**Mus musculus Mrpl19 (Large ribosomal subunit protein bL19m)**

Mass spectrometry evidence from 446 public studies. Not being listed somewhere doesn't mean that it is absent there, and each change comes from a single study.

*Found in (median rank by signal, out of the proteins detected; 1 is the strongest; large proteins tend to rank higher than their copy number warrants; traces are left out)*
• hepatocytes	no. 940 of 6600 (3 studies, 890 to 2000)
• cardiomyocytes	no. 1000 of 5800 (2 studies, 940 to 1100)
• hepatoma cells	no. 1200 of 8600 (1 study)
• adipose tissue	no. 1100 of 6500 (1 study)
• lung adenocarcinoma cells	no. 1000 of 5500 (1 study)
• intestinal epithelial cells	no. 1200 of 7300 (1 study)
• Th17 cells	no. 1100 of 6000 (1 study)
• kidney tubules	no. 1400 of 6100 (2 studies, 1200 to 1600)
• Pfa1 cells	no. 1200 of 4100 (1 study)
• colon epithelium (Mus musculus with Citrobacter rodentium)	no. 1500 of 6300 (1 study)
• brown adipose tissue	no. 1300 of 4500 (10 studies, middle half 1300 to 1600)
• C2C12 myotubes	no. 1400 of 5300 (2 studies, 960 to 1900)
• B16-F10 cells	no. 1700 of 7400 (1 study)
• primary neurons	no. 1900 of 9200 (1 study)
• N9 microglia	no. 1600 of 6300 (1 study)
• IMG microglial cells	no. 1800 of 7700 (2 studies, 1700 to 1900)
• intestinal crypts	no. 1400 of 4100 (1 study)
• primary myoblasts	no. 1500 of 5000 (2 studies, 1300 to 1800)
• LLC cells	no. 1600 of 5500 (1 study)
• skeletal muscle fibers	no. 950 of 1800 (1 study)
• B16 cells	no. 1700 of 5600 (1 study)
• intestinal organoids	no. 1700 of 5300 (2 studies, 1500 to 1900)
• NSC-34 cells	no. 1900 of 6300 (1 study)
• muscle stem cells	no. 2000 of 6900 (1 study)
• right ventricle	no. 1700 of 4900 (3 studies, 1500 to 2500)
• cortical cultures (Mus musculus with Human alphaherpesvirus 1)	no. 1500 of 4100 (1 study)
• pancreatic epithelial cells	no. 1800 of 5400 (1 study)
• Neuro-2a cells	no. 2000 of 6900 (3 studies, 1900 to 2200)
• colon epithelial cells	no. 1700 of 4700 (5 studies, 1400 to 3200)
• left ventricle	no. 1800 of 4900 (4 studies, 1600 to 2500)
• cortical cultures	no. 1700 of 4200 (1 study)
• hematopoietic progenitor cells	no. 2100 of 6600 (1 study)
• muscle satellite cells	no. 1300 of 2700 (1 study)
• liver-recruited macrophages	no. 1800 of 4600 (1 study)
• spinal cord stem cell cultures	no. 1800 of 4900 (1 study)
• heart left ventricle	no. 1700 of 4200 (5 studies, 590 to 2000)
• activated B cells	no. 2300 of 7800 (2 studies, 2100 to 2600)
• heart	no. 1700 of 4100 (27 studies, middle half 1500 to 1900)
• diaphragm	no. 2100 of 6100 (1 study)
• small intestine	no. 2100 of 6000 (2 studies, 1800 to 2400)
• T-cell blasts	no. 1800 of 4100 (1 study)
• left atrium	no. 2000 of 5300 (2 studies, 1700 to 2300)
• Hepa 1-6 cells	no. 2200 of 6100 (2 studies, 680 to 3600)
• heart infarct border zone	no. 1500 of 2900 (1 study)
• embryo head	no. 2400 of 7400 (1 study)
• KP-1 cells	no. 1700 of 3600 (1 study)
• large intestine	no. 2500 of 7300 (1 study)
• LM3 cells	no. 2200 of 5800 (1 study)
• neuroblastoma tumor	no. 2600 of 8200 (2 studies, 2500 to 2700)
• skeletal muscle	no. 1900 of 4200 (6 studies, 1100 to 3100)
• spermatogonia	no. 2500 of 7300 (1 study)
• right atrium	no. 2200 of 5500 (2 studies, 1600 to 2800)
• J774A.1 cells	no. 2300 of 5900 (1 study)
• proximal colon	no. 2300 of 5900 (1 study)
• pancreatic cancer cells	no. 2500 of 7100 (1 study)
• blood progenitor cells	no. 2700 of 8300 (1 study)
• Y1 cells	no. 1700 of 3400 (1 study)
• muscle	no. 1800 of 3500 (1 study)
• small intestine epithelium	no. 2000 of 4200 (2 studies, 1900 to 2000)
• RAW264.7 cells (Mus musculus with Streptococcus suis)	no. 1600 of 2800 (1 study)
• fibroblasts	no. 2400 of 6400 (2 studies, 2300 to 2500)
• AML12 cells	no. 2300 of 5800 (2 studies, 2200 to 2400)
• KPK cells	no. 1800 of 3700 (1 study)
• kidney medullary cells	no. 2000 of 4200 (1 study)
• tibialis anterior muscle	no. 1700 of 3000 (1 study)
• gastruloids	no. 2200 of 5000 (1 study)
• osteoclasts	no. 1800 of 3400 (1 study)
• Hoxb8 progenitor cells	no. 2100 of 4800 (1 study)
• CLU177 cells	no. 2000 of 4100 (1 study)
• E0771 cells	no. 2400 of 6000 (1 study)
• liver	no. 2300 of 5300 (65 studies, middle half 2000 to 2700)
• NIH-3T3 cells	no. 2300 of 5300 (6 studies, 2000 to 2900)
• C2C12 cells	no. 2400 of 6100 (2 studies, 1800 to 3100)
• reprogrammed hepatocytes	no. 1900 of 3800 (1 study)
• jejunum	no. 2300 of 5400 (3 studies, 2300 to 3000)
• mixed forebrain culture	no. 1800 of 3300 (1 study)
• embryonic fibroblasts	no. 2600 of 6500 (15 studies, middle half 2400 to 3200)
• CD8+ T cells	no. 2600 of 6700 (12 studies, middle half 2100 to 2800)
• spinal cord macrophages	no. 2900 of 8400 (1 study)
• cardiac outflow tract	no. 2600 of 6200 (1 study)
• immortalized bone marrow-derived macrophages	no. 2200 of 4800 (4 studies, 650 to 3100)
• preCFU-E bone marrow progenitors	no. 2200 of 4400 (1 study)
• BV-2 cells	no. 2600 of 6200 (3 studies, 2100 to 3300)
• soleus muscle	no. 2300 of 4900 (4 studies, 1800 to 2500)
• MIN6 cells	no. 3000 of 8300 (1 study)
• macrophages	no. 2400 of 5500 (2 studies, 1700 to 3200)
• head	no. 2500 of 5800 (1 study)
• mIMCD-3 cells	no. 2400 of 5100 (2 studies, 2000 to 2800)
• small cell lung cancer cells	no. 2500 of 5700 (1 study)
• cortical neurons	no. 2600 of 6000 (5 studies, 1600 to 3400)
• kidney	no. 2400 of 5200 (21 studies, middle half 2000 to 2900)
• colon (Mus musculus with Citrobacter rodentium)	no. 2300 of 4700 (1 study)
• distal colon	no. 2600 of 6000 (1 study)
• ileum	no. 2600 of 6100 (1 study)
• pancreatic cancer organoids	no. 2400 of 5100 (1 study)
• anterior presomitic mesoderm	no. 2900 of 7500 (1 study)
• immortalized macrophages	no. 2400 of 4900 (1 study)
• colon	no. 3000 of 7500 (5 studies, 1300 to 4300)
• RAW264.7 cells	no. 2500 of 5300 (3 studies, 1700 to 2500)
• CD4+ T cells	no. 2900 of 7100 (6 studies, 2100 to 3600)
• embryo	no. 2600 of 5700 (1 study)
• Hoxb8-FL cells	no. 1800 of 2600 (1 study)
• glomerulus	no. 2500 of 5100 (4 studies, 2000 to 3600)
• somites	no. 3000 of 7500 (1 study)
• bEnd.3 cells	no. 2600 of 5300 (2 studies, 2400 to 2700)
• retinal progenitor cells	no. 2400 of 4700 (1 study)
• pre-B cells	no. 2000 of 3100 (1 study)
• gastric epithelial cells	no. 2400 of 4400 (1 study)
• tenocytes	no. 2900 of 6200 (1 study)
• subcutaneous white adipose tissue	no. 2900 of 6100 (3 studies, 2700 to 3300)
• splenic red pulp macrophages	no. 2900 of 6400 (1 study)
• quadriceps muscle	no. 2500 of 4700 (2 studies, 2000 to 3000)
• BMA3.1A7 cells	no. 2700 of 5500 (1 study)
• NCU10K cells	no. 2200 of 3600 (1 study)
• iKras PDAC cells	no. 2600 of 5100 (1 study)
• preMegE bone marrow progenitors	no. 2400 of 4200 (1 study)
• lymph node T cells	no. 3100 of 7000 (1 study)
• preosteoclasts	no. 2800 of 5600 (1 study)
• spleen	no. 3300 of 7800 (8 studies, middle half 2700 to 3700)
• hippocampal neurons	no. 3200 of 7300 (2 studies, 2100 to 4200)
• T cells	no. 3100 of 6800 (2 studies, 2600 to 3600)
• cortical neurons (Mus musculus with West Nile virus)	no. 2600 of 4800 (1 study)
• cytotoxic T cells	no. 3100 of 6600 (5 studies, 2600 to 3300)
• cultured hippocampal neurons	no. 2500 of 4400 (1 study)
• muscle-tendon junction	no. 2200 of 3400 (1 study)
• cecum	no. 2500 of 4200 (1 study)
• spermatocytes	no. 3200 of 7000 (1 study)
• cerebral cortex	no. 3200 of 6800 (5 studies, 2400 to 4000)
• dorsal root ganglion	no. 3400 of 7900 (3 studies, 2000 to 4300)
• spleen B cells	no. 3000 of 5900 (2 studies, 2900 to 3100)
• embryonic stem cells	no. 2800 of 5000 (23 studies, middle half 2200 to 3000)
• posterior presomitic mesoderm	no. 3400 of 7400 (1 study)
• Th2 cells	no. 3300 of 7200 (2 studies, 3200 to 3500)
• blastocyst	no. 2700 of 4400 (3 studies, 2300 to 3000)
• spinal cord neural stem cells	no. 2900 of 5400 (1 study)
• primary hepatocytes	no. 2800 of 4900 (2 studies, 2200 to 3400)
• B cells	no. 3300 of 6800 (2 studies, 2800 to 3800)
• pancreatic islets	no. 3700 of 8400 (3 studies, 3000 to 4500)
• GT1-7 cells	no. 2600 of 4200 (1 study)
• gonadal adipose tissue	no. 3300 of 6400 (1 study)
• gonadal white adipocytes	no. 3600 of 7600 (1 study)
• ovary	no. 3500 of 6900 (2 studies, 3000 to 3900)
• Ba/F3 cells	no. 3000 of 5300 (2 studies, 2700 to 3400)
• stomach	no. 3700 of 7700 (3 studies, 3000 to 3800)
• round spermatids	no. 3300 of 6100 (2 studies, 3000 to 3600)
• hippocampus	no. 3400 of 6700 (12 studies, middle half 3300 to 4000)
• bone marrow-derived macrophages	no. 3400 of 6400 (4 studies, 2300 to 4300)
• neural retina	no. 3100 of 5300 (1 study)
• lineage-negative bone marrow cells	no. 2700 of 4000 (1 study)
• epididymal white adipose tissue	no. 3200 of 5500 (4 studies, 2900 to 4100)
• marginal zone B cells	no. 3000 of 4900 (1 study)
• bone marrow pro/pre-B cells	no. 2800 of 4200 (1 study)
• podocytes	no. 3700 of 7400 (1 study)
• splenic marginal zone B cells	no. 3000 of 4900 (1 study)
• MutuDC cells	no. 3500 of 6400 (1 study)
• bone marrow monocytes	no. 2800 of 4200 (1 study)
• naive CD8+ T cells	no. 3000 of 4700 (2 studies, 2700 to 3200)
• intestine	no. 3800 of 7800 (2 studies, 3200 to 4400)
• MEF cells	no. 3100 of 5100 (1 study)
• thalamus	no. 4100 of 8800 (1 study)
• kidney glomerulus	no. 4100 of 8800 (1 study)
• gastrocnemius muscle	no. 3000 of 4700 (2 studies, 2700 to 3300)
• natural killer cells	no. 3000 of 4600 (2 studies, 2700 to 3200)
• pancreas	no. 3800 of 7400 (2 studies, 3400 to 4200)
• cerebellum	no. 3600 of 6700 (4 studies, 230 to 4200)
• brain	no. 3600 of 6700 (20 studies, middle half 2800 to 4000)
• neocortex	no. 3200 of 5100 (1 study)
• ML-1 cells	no. 3700 of 7000 (1 study)
• bone marrow	no. 3900 of 7600 (2 studies, 3400 to 4400)
• calvarial osteoblasts	no. 3100 of 4800 (1 study)
• pluripotent stem cells	no. 3700 of 7000 (1 study)
• nucleus accumbens	no. 3300 of 5400 (1 study)
• cortical astrocytes	no. 3700 of 6500 (1 study)
• visceral adipose tissue	no. 4300 of 8700 (1 study)
• subcutaneous adipose tissue	no. 4300 of 8700 (1 study)
• striatum	no. 3600 of 6100 (4 studies, 3500 to 4400)
• prefrontal cortex	no. 3700 of 6400 (1 study)
• cultured microglia	no. 3900 of 7000 (1 study)
• hypothalamus	no. 3900 of 7100 (2 studies, 3900 to 4000)
• peritoneal macrophages	no. 3900 of 6800 (1 study)
• activated splenocytes	no. 3300 of 5000 (1 study)
• testis	no. 4300 of 8500 (4 studies, 4000 to 4600)
• forebrain	no. 4100 of 7600 (1 study)
• lung fibroblasts	no. 4000 of 7100 (1 study)
• astrocytes	no. 3800 of 6200 (1 study)
• paw skin	no. 4000 of 6900 (2 studies, 3800 to 4200)
• cortex	no. 4000 of 6700 (1 study)
• thymus	no. 4400 of 7900 (2 studies, 3700 to 5000)
• glomeruli	no. 4900 of 9700 (1 study)
• brain endothelial cells	no. 4000 of 6400 (2 studies, 3600 to 4400)
• γδT17 cells	no. 3900 of 6100 (1 study)
• lung tumor	no. 3800 of 5500 (1 study)
• cancer-associated fibroblasts	no. 3800 of 5500 (1 study)
• CGR8 cells	no. 4000 of 6000 (1 study)
• microglia	no. 4100 of 6200 (5 studies, 1400 to 6200)
• MH22a cells	no. 4200 of 6300 (1 study)
• femur	no. 4200 of 6200 (1 study)
• forearm bone	no. 4400 of 6400 (1 study)
• thoracic aorta	no. 5100 of 7900 (1 study)
• lung	no. 5300 of 8400 (5 studies, 3200 to 6200)

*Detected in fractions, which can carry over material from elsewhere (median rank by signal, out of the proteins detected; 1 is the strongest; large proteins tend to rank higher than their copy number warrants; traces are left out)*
• macrophages, ribosomes	no. 230 of 1400 (1 study)
• neocortex, 80S ribosomes	no. 400 of 2200 (1 study)
• heart, mitochondria	no. 390 of 2200 (2 studies, 260 to 520)
• brown adipose tissue, mitochondria	no. 560 of 2700 (2 studies, 350 to 760)
• iKras PDAC cells, RNA-bound proteins (OOPS interface)	no. 590 of 2600 (1 study)
• brown adipocytes, mitochondria	no. 770 of 3200 (1 study)
• mesothelial cells, membranes	no. 1300 of 6000 (1 study)
• C2C12 cells, cytoplasm	no. 1700 of 6900 (1 study)
• small intestinal epithelial cells, membranes	no. 1700 of 6400 (1 study)
• embryonic stem cells, nucleus	no. 1800 of 6700 (1 study)
• cerebral cortex, synaptoneurosomes	no. 2200 of 8600 (1 study)
• bone marrow, membranes	no. 2400 of 8500 (1 study)

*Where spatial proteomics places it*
• mitochondrion	cortical neurons, primary neurons, liver, E14TG2a cells

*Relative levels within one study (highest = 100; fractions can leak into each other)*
• left ventricle 100, right ventricle 98, left atrium 57, right atrium 36
• kidney 100, lung 29, spleen 14, thymus 12
• blastocyst 100, morula 38, 8-cell embryo 36, MII oocytes 27
• BV-2 cells 100, cultured microglia 22, microglia 9
• kidney 100, liver 93, brain 54
• heart 100, skeletal muscle 59, kidney 51, large intestine 47, down to lung 16
• fractions of 4T1 cells: motile vesicles 100, blebbisomes 39, 2800 g pellet 8, large extracellular vesicles 2

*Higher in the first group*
• LPS + IL-4 stimulation vs naive [primary B cells from mouse lymph nodes, activated in culture]: 2.2× (n=3)
• activated vs naive [primary B cells from mouse lymph nodes]: 2.4× (n=3)
• LPS and IL-4 (24 h) vs naive [CD19+ B cells sorted from lymph nodes of adult C57BL/6 mice]: 2× (n=3)
• anti-CD40 + IL-4 (40 h) vs naive [B cells purified from lymph nodes of adult C57BL/6 mice]: 2.3× (n=3)
• anti-IgM (40 h) vs naive [B cells purified from lymph nodes of adult C57BL/6 mice]: 1.9× (n=3)
• anti-IgM + anti-CD40 (40 h) vs naive [B cells purified from lymph nodes of adult C57BL/6 mice]: 2.1× (n=3)
• anti-IgM + anti-CD40 + IL-4 (40 h) vs naive [B cells purified from lymph nodes of adult C57BL/6 mice]: 2.2× (n=3)
• anti-IgM + IL-4 (40 h) vs naive [B cells purified from lymph nodes of adult C57BL/6 mice]: 2.4× (n=3)
• voluntary wheel running vs sedentary, female mice at ZT4 [biceps femoris muscle of young mice]: 1.6× (n=3)
• blastocyst vs full-grown oocyte [blastocysts from C57BL/6J female x PWK/PhJ male mice, cultured in vitro from 8-cell embryos vs full-grown oocytes of C57BL/6J female mice]: quantified only in Blastocyst (n=2)
• CD3/CD28 stimulation for 48 h vs not stimulated, Foxk1 knockout [CD8+ T cells from wild-type mice]: 1.8× (n=4)
• CYLD-deficient vs wild-type, day 3 of reprogramming [mouse embryonic fibroblasts and early iPSC colonies during reprogramming with Yamanaka factors]: 1.5× (n=3)
• CYLD-deficient vs wild-type, day 4 of reprogramming [mouse embryonic fibroblasts and early iPSC colonies during reprogramming with Yamanaka factors]: 1.7× (n=3)
• day 3 vs day 0 of reprogramming, CYLD-deficient [mouse embryonic fibroblasts and early iPSC colonies during reprogramming with Yamanaka factors]: 1.5× (n=3)
• RAPIDASH eluate vs sucrose cushion pellet [ribosome-associated proteins enriched by RAPIDASH from mouse E14 embryonic stem cells vs ribosome-containing sucrose cushion pellet from mouse E14 embryonic stem cells]: 1.3× (n=3)
• COX10 knockout vs wild type [gastrocnemius muscle of adult male mice]: 3.2× (n=3)
• cardiac-specific Cox10 knockout vs wild type [heart of young mice]: 1.4× (n=5)
• Lrpprc knockout vs control [Percoll-purified mitochondria from hearts of mice]: 3× (n=3)
• 4 weeks vs 1 week of age [kidney of C57BL/6J mice]: 1.6× (n=10)
• liver-specific Lonp1 knockout vs wild type [liver of mice]: 2.7× (n=3)
• IgE and IL-4 vs untreated [cultured primary mouse mast cells]: 1.5× (n=4)
• IgE and IL-33 vs untreated [cultured primary mouse mast cells]: 2.1× (n=4)
• IL-4 and IL-33 vs untreated [cultured primary mouse mast cells]: 2.3× (n=4)
• IgE, IL-4 and IL-33 vs untreated [cultured primary mouse mast cells]: 2.3× (n=4)
• APP NL-G-F knock-in vs wild type, 12 months old [CD11b-positive microglia isolated from cerebrum of mice]: 1.7× (n=3)
• 4F mini-oocytes (day 21) vs in vivo fully grown oocytes [oocyte-like cells (mini-oocytes) induced in culture from mouse embryonic stem cells vs fully grown oocytes collected from ovaries of mice]: 1.7× (n=3)
• 8F mini-oocytes (day 21) vs in vivo fully grown oocytes [oocyte-like cells (mini-oocytes) induced in culture from mouse embryonic stem cells vs fully grown oocytes collected from ovaries of mice]: 2.1× (n=3)
• cold (5 °C) vs thermoneutral (30 °C), 3 weeks [subcutaneous white adipose tissue of male C57BL/6J mice]: 2.6× (n=5)
• Mov10l1 conditional knockout vs littermate control [testes of adult mice]: 2.6× (n=5)
• 5% protein vs 20% protein diet, both high-carbohydrate, wild type [white adipose tissue of mice]: 2.4× (n=4)

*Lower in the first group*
• cold (6 °C) for 7 days vs thermoneutrality (30 °C) [crude mitochondrial fraction from brown adipose tissue of adult mice]: 1.5× (n=3)
• high-fat diet vs normal chow diet [interscapular brown adipose tissue of mice]: 1.3× (n=4)
• sorafenib vs DMSO [C2C12 mouse myotubes]: 1.5× (n=3)
• Usp30 knockout vs wild type, IL-2 maintained [in vitro activated cytotoxic T lymphocytes from mouse, maintained in IL-2]: 2.5× (n=4)
• Usp30 knockout vs wild type, both restimulated with anti-CD3 for 4.5 h [in vitro activated cytotoxic T lymphocytes from mouse, maintained in IL-2]: 2.6× (n=4)
• Usp30 knockout vs wild type, both restimulated with anti-CD3 for 4.5 h plus cycloheximide [in vitro activated cytotoxic T lymphocytes from mouse, maintained in IL-2]: 3× (n=4)
• 1.5 mM IMT (48 h) vs untreated control [mouse embryonic fibroblasts]: 3.9× (n=4)
• medium from Atg7 knockout adipocytes vs medium from wild type adipocytes, both on high-fat diet [medium conditioned for 24 h by gonadal white adipose tissue adipocytes from high-fat-diet-fed mice]: 1.7× (n=4)
• Ssbp1 knockout vs control [ultrapure mitochondria isolated from hearts of 17-week-old mice]: 1.6× (n=5)
• Polrmt knockout vs control [Percoll-purified mitochondria from hearts of mice]: 7× (n=9)
• day 4 neutrophils vs day 0 progenitors, control cells [neutrophils differentiated from mouse Hoxb8 cells for 4 days vs mouse Hoxb8 cell-derived progenitors, before differentiation]: 1.8× (n=3)
• IMT vs vehicle, both on a chow diet [liver tissue of adult male C57BL/6N mice on a chow diet]: 4.2× (n=3)
• IMT vs vehicle, both on a high-fat diet [liver tissue of adult male C57BL/6N mice on a high-fat diet]: 3.7× (n=3)
• IMT vs vehicle, both on a chow diet [ultrapure mitochondria isolated from liver of adult male C57BL/6N mice on a chow diet]: 7.1× (n=3)
• IMT vs vehicle, both on a high-fat diet [ultrapure mitochondria isolated from liver of adult male C57BL/6N mice on a high-fat diet]: 8.3× (n=3)
• postnatal day 15 vs day 10 [oocytes isolated from mouse ovaries]: 1.8× (n=6)
• Pkp2 conditional knockout vs control [right ventricle of mice]: 1.3× (n=5)
• CAG-TFAM overexpression vs control [skeletal muscle of C57BL/6N mice]: 3.2× (n=4)

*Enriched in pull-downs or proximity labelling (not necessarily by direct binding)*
• UV cross-linked vs non-cross-linked, wild type [RNA-bound peptides from brain cells of 12-week-old wild-type and R6/2 Huntington's disease model mice]: quantified only in WT UV (n=5)
• UV cross-linked vs non-cross-linked, R6/2 model [RNA-bound peptides from brain cells of 12-week-old wild-type and R6/2 Huntington's disease model mice]: quantified only in HD UV (n=5)
• EU-labelled vs no-EU control, 6 h of NANOG degradation [EU-RNA click-chemistry pull-downs from mouse embryonic stem cells]: 2.3× (n=3)
• anti-α1 IP vs anti-Gria2/3 control IP [immunoprecipitates from mouse olfactory bulb extract]: 2.5× (n=4)

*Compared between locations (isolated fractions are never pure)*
• MoVes vs small EVs [extracellular vesicles from mouse 4T1 breast cancer cells]: quantified only in MoVes (n=3)
• MoVes vs large EVs [extracellular vesicles from mouse 4T1 breast cancer cells]: 37× higher (n=3)
• kidney vs brain [Mus musculus]: 1.8× higher (n=2)
• kidney vs liver, ZT7 [Mus musculus nuclear extract]: 2× higher (n=3)
• left atrium vs left ventricle [heart tissue of mice]: 1.8× lower (n=3)
• liver vs brain [Mus musculus]: 1.7× higher (n=2)
• lung vs kidney [Mus musculus]: 3.9× lower (n=3)
• lung vs liver, ZT10 [Mus musculus nuclear extract]: 4.8× lower (n=3)
• right atrium vs right ventricle [heart tissue of mice]: 2.8× lower (n=3)
• TIS vs parental cell lysate [Mus musculus T-cell blasts]: quantified only in CD4 T cells (n=3)
• TIS vs parental cell lysate [Mus musculus T-cell blasts]: quantified only in CD8 T cells (n=3)